Phosphomannomutase (PF3D7_1017400) in Plasmodium falciparum

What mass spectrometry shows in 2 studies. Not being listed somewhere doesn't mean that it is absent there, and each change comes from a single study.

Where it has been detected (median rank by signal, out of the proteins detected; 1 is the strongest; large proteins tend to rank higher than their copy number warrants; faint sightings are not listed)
stage V gametocytes; rank 450 of 2300 (1 study)
cultured cells; rank 1800 of 4100 (1 study)
gametocytes; rank 2300 of 4300 (1 study)